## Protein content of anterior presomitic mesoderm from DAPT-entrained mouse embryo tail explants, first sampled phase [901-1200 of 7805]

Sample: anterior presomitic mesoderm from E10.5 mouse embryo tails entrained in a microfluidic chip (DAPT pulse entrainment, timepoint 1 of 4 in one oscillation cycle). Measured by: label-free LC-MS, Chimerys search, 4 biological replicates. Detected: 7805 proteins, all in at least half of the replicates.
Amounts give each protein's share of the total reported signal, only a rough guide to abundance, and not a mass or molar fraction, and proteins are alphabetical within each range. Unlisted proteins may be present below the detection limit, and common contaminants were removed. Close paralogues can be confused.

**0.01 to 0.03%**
ATP-binding cassette sub-family F member 1 (Abcf1) [Q6P542]; 3-ketoacyl-CoA thiolase, mitochondrial (Acaa2) [Q8BWT1]; Acetyl-CoA carboxylase 1 (Acaca) [Q5SWU9]; Acyl-CoA dehydrogenase family member 11 (Acad11) [A0A0R4J0I6]; Long-chain-specific acyl-CoA dehydrogenase, mitochondrial (Acadl) [A0A0R4J083]; Short-chain specific acyl-CoA dehydrogenase, mitochondrial (Acads) [Q07417]; Alpha-centractin (Actr1a) [P61164]; Adenosine kinase (Adk) [P55264]; Adenylosuccinate lyase (Adsl) [P54822]; Adenylosuccinate synthetase isozyme 2 (Adss2) [P46664]; Adenosylhomocysteinase (Ahcyl2) [F8WGT1]; Apoptosis-inducing factor 1, mitochondrial (Aifm1) [Q9Z0X1]; Aminoacyl tRNA synthase complex-interacting multifunctional protein 2 (Aimp2) [Q8R010]; A kinase (PRKA) anchor protein 8 (Akap8) [Q059U9]; Alpha-aminoadipic semialdehyde dehydrogenase (Aldh7a1) [Q9DBF1]; Anthrax toxin receptor 1 (Antxr1) [Q9CZ52]; Putative uncharacterized protein (Ap1g1) [Q3UKX8]; Acylamino-acid-releasing enzyme (Apeh) [Q8R146]; Adenine phosphoribosyltransferase (Aprt) [P08030]; ADP-ribosylation factor 4 (Arf4) [P61750]; Rho guanine nucleotide exchange factor 2 (Arhgef2) [Q60875]; E3 ubiquitin-protein ligase ARIH1 (Arih1) [Q9Z1K5]; Actin-related protein 2/3 complex subunit 1A (Arpc1a) [Q9R0Q6]; Actin-related protein 2/3 complex subunit 1B (Arpc1b) [Q91Z25]; ATPase family AAA domain-containing protein 3A (Atad3a) [Q925I1]; ATP synthase, H+ transporting, mitochondrial F1 complex, delta subunit, isoform CRA_c (Atp5d) [Q4FK74]; ATP synthase peripheral stalk subunit F6, mitochondrial (Atp5pf) [P97450]; Uncharacterized protein (Atp6v1b2) [A0A1S6GWG6].
Transcriptional regulator ATRX (Atrx) [Q61687]; Brain acid soluble protein 1 (Basp1) [Q91XV3]; Bromodomain-containing protein 4 (Brd4) [Q3UH70]; Protein BUD31 homolog (Bud31) [Q6PGH1]; eIF5-mimic protein 1 (Bzw2) [Q91VK1]; Complement component 1 Q subcomponent-binding protein, mitochondrial (C1qbp) [Q8R5L1]; Carbonic anhydrase 2 (Ca2) [P00920]; Calpain-2 catalytic subunit (Capn2) [O08529]; Capping protein (Actin filament) muscle Z-line, alpha 2, isoform CRA_c (Capza2) [Q5DQJ3]; Histone-arginine methyltransferase CARM1 (Carm1) [D3YUP1]; Peripheral plasma membrane protein CASK (Cask) [O70589]; Caspase-3 (Casp3) [P70677]; Chromobox protein homolog 1 (Cbx1) [P83917]; CDC23 (Cell division cycle 23, yeast, homolog), isoform CRA_c (Cdc23) [A0A0R4J1W7]; Cyclin-dependent kinase 11B (Cdk11b) [P24788]; Cyclin-dependent kinase 4 (Cdk4) [P30285]; Chromosome alignment-maintaining phosphoprotein 1 (Champ1) [A0A140T8S5]; Chromodomain-helicase-DNA-binding protein 7 (Chd7) [A2AJK6]; Charged multivesicular body protein 4b (Chmp4b) [Q9D8B3]; Cysteine and histidine-rich domain-containing protein 1 (Chordc1) [Q9D1P4]; CLIP-associating protein 1 (Clasp1) [E9Q6L0]; Cytosolic non-specific dipeptidase (Cndp2) [Q9D1A2]; CCR4-NOT transcription complex subunit 11 (Cnot11) [Q9CWN7]; Collagen alpha-1(XVIII) chain (Col18a1) [E9QPX1]; COP9 signalosome complex subunit 3 (Cops3) [O88543]; COP9 (Constitutive photomorphogenic) homolog, subunit 6 (Arabidopsis thaliana), isoform CRA_b (Cops6) [Q3UIT2]; Coronin (Coro1b) [A2RS22]; Cytochrome c oxidase subunit 5B, mitochondrial (Cox5b-ps) [Q9D881].
Cytochrome c oxidase subunit 6C (Cox6c) [Q9CPQ1]; Cleavage and polyadenylation specificity factor subunit 1 (Cpsf1) [Q9EPU4]; Crk-like protein (Crkl) [P47941]; Putative uncharacterized protein (Csnk2a2) [Q545V8]; Cleavage stimulation factor subunit 1 (Cstf1) [Q99LC2]; Cleavage stimulation factor subunit 2 tau variant (Cstf2t) [Q8C7E9]; C-terminal-binding protein 2 (Ctbp2) [P56546]; Putative uncharacterized protein (Ctnnbl1) [Q3UJX2]; MKIAA4106 protein (Cul2) [Q571A2]; Cullin 5 (Cul5) [G3X914]; NADH-cytochrome b5 reductase 3 (Cyb5r3) [Q9DCN2]; Cytoplasmic FMR1-interacting protein 1 (Cyfip1) [Q7TMB8]; Dephospho-CoA kinase domain-containing protein (Dcakd) [Q8BHC4]; m7GpppX diphosphatase (Dcps) [Q9DAR7]; Dolichyl-diphosphooligosaccharide--protein glycosyltransferase 48 kDa subunit (Ddost) [O54734]; Putative uncharacterized protein (Ddx39a) [Q3T9L0]; ATP-dependent RNA helicase DDX42 (Ddx42) [Q810A7]; ATP-dependent RNA helicase DHX30 (Dhx30) [Q99PU8]; DnaJ homolog subfamily C member 8 (Dnajc8) [Q6NZB0]; Aspartyl aminopeptidase (Dnpep) [Q3TVK3]; Deoxynucleotidyltransferase terminal-interacting protein 2 (Dnttip2) [Q8R2M2]; Dihydropyrimidinase-related protein 3 (Dpysl3) [E9PWE8]; Developmentally-regulated GTP-binding protein 1 (Drg1) [P32233]; Cytoplasmic dynein 1 intermediate chain 2 (Dync1i2) [Q3TPJ8]; Dynein cytoplasmic 1 light intermediate chain 1 (Dync1li1) [Q3TWG5]; Probable rRNA-processing protein EBP2 (Ebna1bp2) [Q9D903]; Histone-lysine N-methyltransferase EHMT1 (Ehmt1) [A0A0H2UH19]; Eukaryotic translation initiation factor 3 subunit J-B (Eif3j2) [Q66JS6].
Eukaryotic translation initiation factor 3 subunit M (Eif3m) [Q99JX4]; Engulfment and cell motility protein 2 (Elmo2) [Q8BHL5]; Elongin-C (Eloc) [A0A087WNT1]; Elongator complex protein 3 (Elp3) [Q9CZX0]; Protein enabled homolog (Enah) [E9QKR1]; Protein 4.1 (Epb41) [A2A841]; Endoplasmic reticulum-Golgi intermediate compartment protein 3 (Ergic3) [Q9CQE7]; Erlin-2 (Erlin2) [Q8BFZ9]; Endoplasmic reticulum resident protein 44 (Erp44) [Q9D1Q6]; RNA-binding protein EWS (Ewsr1) [Q5SUS9]; Protein FAM98B (Fam98b) [Q80VD1]; FAT atypical cadherin 1 (Fat1) [A0A1L1SQU7]; Fermitin family homolog 2 (Fermt2) [Q8CIB5]; Peptidylprolyl isomerase (Fkbp5) [Q4FJN2]; Fragile X mental retardation syndrome-related protein 2 (Fxr2) [Q6P5B5]; Glucose-6-phosphate 1-dehydrogenase X (G6pdx) [Q00612]; Transcriptional repressor p66-beta (Gatad2b) [Q8VHR5]; Lactoylglutathione lyase (Glo1) [Q9CPU0]; Putative oxidoreductase GLYR1 (Glyr1) [D3YYT1]; Uncharacterized protein (Gm20425) [E9Q035]; Bcl-2-like protein 2 (Gm20521) [D3Z5F7]; Guanine nucleotide-binding protein subunit alpha-13 (Gna13) [P27601]; Putative uncharacterized protein (Gnb1) [Q3U1B1]; Putative uncharacterized protein (Gpc3) [Q3TX35]; COP9 signalosome complex subunit 1 (Gps1) [G3UXW9]; Glutathione peroxidase 1 (Gpx1) [P11352]; Growth factor receptor-bound protein 10 (Grb10) [Q5SUW3]; GrpE protein homolog (Grpel1) [Q3UTB8].
General transcription factor 3C polypeptide 1 (Gtf3c1) [Q8K284]; GTP-binding protein 4 (Gtpbp4) [Q99ME9]; H1 histone family, member X (H1f10) [Q80ZM5]; Hydroxyacyl-coenzyme A dehydrogenase, mitochondrial (Hadh) [Q61425]; E3 ubiquitin-protein ligase HECTD1 (Hectd1) [F8WIE5]; Lymphocyte-specific helicase (Hells) [Q60848]; Huntingtin-interacting protein 1 (Hip1) [Q8VD75]; Putative uncharacterized protein (Hmga1) [Q3TE85]; Putative uncharacterized protein (Hmgcs1) [Q3UWQ9]; Non-histone chromosomal protein HMG-17 (Hmgn2) [F6W687]; Heterogeneous nuclear ribonucleoprotein D-like (Hnrnpdl) [D3YTQ3]; Heterogeneous nuclear ribonucleoprotein U-like protein 1 (Hnrnpul1) [Q8VDM6]; Hypoxanthine-guanine phosphoribosyltransferase (Hprt1) [P00493]; Very-long-chain 3-oxoacyl-CoA reductase (Hsd17b12) [O70503]; Isocitrate dehydrogenase (Idh3b) [Q91VA7]; Isopentenyl-diphosphate Delta-isomerase 1 (Idi1) [P58044]; Putative uncharacterized protein (Ik) [Q8C2T9]; Inositol monophosphatase 1 (Impa1) [O55023]; Importin-4 (Ipo4) [Q8VI75]; Isovaleryl-CoA dehydrogenase, mitochondrial (Ivd) [Q9JHI5]; Lysine-specific histone demethylase 1A (Kdm1a) [A3KG93]; Kinesin-like protein KIF11 (Kif11) [Q6P9P6]; Kinesin-like protein KIF15 (Kif15) [Q6P9L6]; Chromosome-associated kinesin KIF4 (Kif4) [P33174]; Importin subunit alpha-4 (Kpna3) [O35344]; Keratin, type I cytoskeletal 18 (Krt18) [P05784]; Laminin subunit alpha-5 (Lama5) [Q61001]; Putative uncharacterized protein (Lcp1) [Q3TJX0].
Leucine rich repeat containing 40, isoform CRA_a (Lrrc40) [A0A0R4J0W6]; Leucine-rich repeat-containing protein 47 (Lrrc47) [E9PV22]; Leukotriene A-4 hydrolase (Lta4h) [P24527]; Luc7-like protein 3 (Luc7l3) [Q5SUF2]; Cell growth-regulating nucleolar protein (Lyar) [Q08288]; Microtubule-actin cross-linking factor 1 (Macf1) [B1ARU1]; Microtubule-associated protein 1B (Map1b) [P14873]; Dual specificity mitogen-activated protein kinase kinase 2 (Map2k2) [Q63932]; LRP chaperone MESD (Mesd) [Q9ERE7]; Ribosome assembly factor mrt4 (Mrto4) [A2AMU9]; MYG1 exonuclease (Myg1) [Q9JK81]; N-acetyltransferase ARD1 homolog (S. cerevisiae), isoform CRA_e (Naa10) [Q540H0]; Nicotinamide phosphoribosyltransferase (Nampt) [Q99KQ4]; Non-SMC condensin I complex, subunit G (Ncapg) [E9PWG6]; Condensin complex subunit 2 (Ncaph) [Q8C156]; NADH dehydrogenase [ubiquinone] iron-sulfur protein 2, mitochondrial (Ndufs2) [Q91WD5]; NADH dehydrogenase [ubiquinone] flavoprotein 1, mitochondrial (Ndufv1) [Q91YT0]; Na(+)/H(+) exchange regulatory cofactor NHE-RF1 (Nherf1) [P70441]; Nardilysin, N-arginine dibasic convertase, NRD convertase 1 (Nrd1) [A2A9Q2]; Nuclear ubiquitous casein and cyclin-dependent kinase substrate 1 (Nucks1) [Q80XU3]; ADP-sugar pyrophosphatase (Nudt5) [Q9JKX6]; Nuclear pore complex protein Nup107 (Nup107) [Q8BH74]; Nuclear pore complex protein Nup153 (Nup153) [E9Q3G8]; Nuclear pore complex protein Nup214 (Nup214) [Q80U93]; Obscurin-like protein 1 (Obsl1) [D3YYU8]; Palladin (Palld) [Q9ET54]; PEST proteolytic signal-containing nuclear protein (Pcnp) [Q6P8I4]; Pyruvate carboxylase (Pcx) [E9QPD7].
PDGFA associated protein 1 (Pdap1) [B2RTB0]; Pescadillo homolog (Pes1) [Q5SQ20]; Prefoldin subunit 2 (Pfdn2) [O70591]; Membrane-associated progesterone receptor component 1 (Pgrmc1) [O55022]; PHD finger-like domain-containing protein 5A (Phf5a) [P83870]; PHD finger protein 6 (Phf6) [Q9D4J7]; Peptidyl-prolyl cis-trans isomerase NIMA-interacting 4 (Pin4) [Q9CWW6]; Phosphatidylinositol transfer protein beta isoform (Pitpnb) [Q8JZZ5]; Pleiotropic regulator 1 (Plrg1) [Q922V4]; Putative uncharacterized protein (Pls3) [Q3UJG9]; Plexin-B2 (Plxnb2) [B2RXS4]; Mitochondrial-processing peptidase subunit beta (Pmpcb) [Q9CXT8]; DNA polymerase delta catalytic subunit (Pold1) [P52431]; MKIAA1649 protein (Poldip3) [Q571G8]; NADPH--cytochrome P450 reductase (Por) [P37040]; Amidophosphoribosyltransferase (Ppat) [Q3UGA8]; Peptidyl-prolyl cis-trans isomerase (Ppil1) [Q3U0J1]; Protein phosphatase 1G (Ppm1g) [Q61074]; Serine/threonine-protein phosphatase 2A 65 kDa regulatory subunit A beta isoform (Ppp2r1b) [Q7TNP2]; Serine/threonine-protein phosphatase 4 regulatory subunit 3A (Ppp4r3a) [E9Q481]; Serine/threonine-protein phosphatase 5 (Ppp5c) [Q60676]; Peptidylprolyl isomerase domain and WD repeat-containing protein 1 (Ppwd1) [Q8CEC6]; Peroxiredoxin-4 (Prdx4) [O08807]; Putative uncharacterized protein (Prkar1a) [Q3TYK4]; U4/U6 small nuclear ribonucleoprotein Prp3 (Prpf3) [Q922U1]; Pre-mRNA-processing factor 40 homolog A (Prpf40a) [Q9R1C7]; MKIAA0536 protein (Prpf4b) [C7G3P2]; Protein PRRC2A (Prrc2a) [Q7TSC1].
26S proteasome non-ATPase regulatory subunit 14 (Psmd14) [O35593]; 26S proteasome non-ATPase regulatory subunit 5 (Psmd5) [Q8BJY1]; Proteasome activator complex subunit 3 (Psme3) [P61290]; Paraspeckle component 1 (Pspc1) [Q8R326]; Tyrosine-protein phosphatase non-receptor type 11 (Ptpn11) [P35235]; Tyrosine-protein phosphatase non-receptor type 23 (Ptpn23) [Q6PB44]; Pseudouridylate synthase PUS7L (Pus7l) [Q8CE46]; Alpha-1,4 glucan phosphorylase (Pygb) [Q3V3U0]; RAB14 protein (Rab14) [Q50HX2]; Ras-related protein Rab-18 (Rab18) [P35293]; Double-strand-break repair protein rad21 homolog (Rad21) [Q61550]; DNA repair protein RAD50 (Rad50) [Q5SV02]; mRNA export factor (Rae1) [Q8C570]; Ribonucleoprotein PTB-binding 1 (Raver1) [Q9CW46]; RNA-binding protein 12 (Rbm12) [Q8R4X3]; RNA-binding protein 15 (Rbm15) [Q0VBL3]; Splicing factor 45 (Rbm17) [Q8JZX4]; RNA-binding protein 26 (Rbm26) [Q6NZN0]; RNA-binding protein 8A (Rbm8a) [Q9CWZ3]; Replication factor C subunit 2 (Rfc2) [Q9WUK4]; Replication factor C subunit 3 (Rfc3) [Q8R323]; Putative uncharacterized protein (Rfc4) [Q3UI84]; E3 ubiquitin-protein ligase BRE1A (Rnf20) [Q5DTM8]; E3 ubiquitin-protein ligase RNF213 (Rnf213) [E9Q555]; Aminopeptidase B (Rnpep) [Q8VCT3]; RNA-binding protein with serine-rich domain 1 (Rnps1) [Q99M28]; Ribosomal protein S6 kinase alpha-3 (Rps6ka3) [P18654]; Ribonucleoside-diphosphate reductase subunit M2 (Rrm2) [P11157].
RRP12-like protein (Rrp12) [Q6P5B0]; Ribosomal RNA processing protein 1 homolog B (Rrp1b) [Q91YK2]; RNA polymerase-associated protein RTF1 homolog (Rtf1) [A2AQ19]; Reticulon-4 (Rtn4) [Q99P72]; RNA transcription, translation and transport factor protein (RTRAF) [Q9CQE8]; Sal-like 1 (Drosophila) (Sall1) [Q6P5E3]; Ribosome maturation protein SBDS (Sbds) [P70122]; SEC24 related gene family, member C (S. cerevisiae), isoform CRA_a (Sec24c) [G3X972]; Protein transport protein Sec61 subunit alpha isoform 1 (Sec61a1) [P61620]; Sideroflexin-1 (Sfxn1) [Q99JR1]; Putative uncharacterized protein (Sgta) [Q3TN35]; Adapter Sh3bgrl (Sh3bgrl) [Q9JJU8]; Putative uncharacterized protein (Sh3gl1) [Q3TRJ7]; Serine hydroxymethyltransferase, cytosolic (Shmt1) [P50431]; Putative uncharacterized protein (Skp1) [Q3TL58]; Electrogenic aspartate/glutamate antiporter SLC25A13, mitochondrial (Slc25a13) [Q9QXX4]; Solute carrier family 2, facilitated glucose transporter member 1 (Slc2a1) [P17809]; SWI/SNF-related matrix-associated actin-dependent regulator of chromatin subfamily D member 1 (Smarcd1) [Q61466]; SWI/SNF-related matrix-associated actin-dependent regulator of chromatin subfamily E member 1 (Smarce1) [O54941]; U5 small nuclear ribonucleoprotein 40 kDa protein (Snrnp40) [Q6PE01]; Small nuclear ribonucleoprotein E (Snrpe) [P62305]; NHP2-like protein 1 (Snu13) [Q9D0T1]; Sorting nexin-2 (Snx2) [Q9CWK8]; Sorting nexin-6 (Snx6) [Q6P8X1]; Sepiapterin reductase (Spr) [Q91XH5]; Signal recognition particle subunit SRP72 (Srp72) [F8VQC1]; Serine/arginine repetitive matrix protein 1 (Srrm1) [E9PUK6]; Putative uncharacterized protein (Srsf10) [Q3UA07].
Serine/arginine-rich splicing factor 9 (Srsf9) [Q9D0B0]; Cohesin subunit SA-2 (Stag2) [A2AFF6]; Stomatin-like protein 2, mitochondrial (Stoml2) [Q99JB2]; Succinate--CoA ligase [ADP/GDP-forming] subunit alpha, mitochondrial (Suclg1) [Q9WUM5]; Succinate--CoA ligase [GDP-forming] subunit beta, mitochondrial (Suclg2) [Q9Z2I8]; Small ubiquitin-related modifier 2 (Sumo2) [P61957]; Nesprin-2 (Syne2) [Q6ZWQ0]; TAF15 RNA polymerase II, TATA box binding protein (TBP)-associated factor (Taf15) [Q8BQ46]; Tubulin-folding cofactor B (Tbcb) [Q9D1E6]; F-box-like/WD repeat-containing protein TBL1X (Tbl1x) [Q9QXE7]; Mitochondrial import inner membrane translocase subunit TIM50 (Timm50) [Q9D880]; Tight junction protein 2 (Tjp2) [Q9Z0U1]; Transmembrane protein 43 (Tmem43) [Q9DBS1]; Thymosin beta-4 (Tmsb4x) [P20065]; TP53-binding protein 1 (Tp53bp1) [P70399]; E3 ubiquitin-protein ligase TRIP12 (Trip12) [G5E870]; Transformation/transcription domain-associated protein (Trrap) [E9QLK7]; Tubulin--tyrosine ligase-like protein 12 (Ttll12) [Q3UDE2]; Tubulin beta chain (Tubb2b) [B2RSN3]; Twinfilin-1 (Twf1) [Q91YR1]; Putative uncharacterized protein (Txlna) [Q3UD58]; Thioredoxin domain-containing protein 12 (Txndc12) [Q9CQU0]; Ubiquitin-like modifier-activating enzyme 6 (Uba6) [Q8C7R4]; Ubiquitin-associated protein 2-like (Ubap2l) [Q80X50]; Ubiquitin-conjugating enzyme E2 D2 (Ube2d2) [P62838]; Huntingtin interacting protein 2, isoform CRA_e (Ube2k) [Q6ZWQ6]; Putative uncharacterized protein (Ube2l3) [Q3TIH9]; NEDD8-conjugating enzyme Ubc12 (Ube2m) [P61082].
Ubiquitin carboxyl-terminal hydrolase isozyme L1 (Uchl1) [Q9R0P9]; Ubiquitin carboxyl-terminal hydrolase isozyme L3 (Uchl3) [Q9JKB1]; RING finger protein unkempt homolog (Unk) [Q8BL48]; Cytochrome b-c1 complex subunit 7 (Uqcrb) [Q9CQB4]; Cytochrome b-c1 complex subunit Rieske, mitochondrial (Uqcrfs1) [Q9CR68]; Ubiquitin carboxyl-terminal hydrolase 14 (Usp14) [Q9JMA1]; Ubiquitin carboxyl-terminal hydrolase 9X (Usp9x) [P70398]; Small subunit processome component 20 homolog (Utp20) [E9QK83]; Vesicle-associated membrane protein-associated protein A (Vapa) [Q9WV55]; Vasodilator-stimulated phosphoprotein (Vasp) [P70460]; Vacuolar protein sorting-associated protein 29 (Vps29) [Q9QZ88]; Putative uncharacterized protein (Wbp11) [Q3U6Q1]; Methylosome protein WDR77 (Wdr77) [Q99J09]; WD repeat-containing protein 82 (Wdr82) [Q8BFQ4]; Exportin-5 (Xpo5) [Q924C1]; 5'-3' exoribonuclease 2 (Xrn2) [Q9DBR1]; YLP motif-containing protein 1 (Ylpm1) [D3YWX2]; Zinc finger CCCH domain-containing protein 11A (Zc3h11a) [Q6NZF1]; Zinc finger protein 638 (Zfp638) [A0A0N4SV80]; Zyxin (Zyx) [Q62523].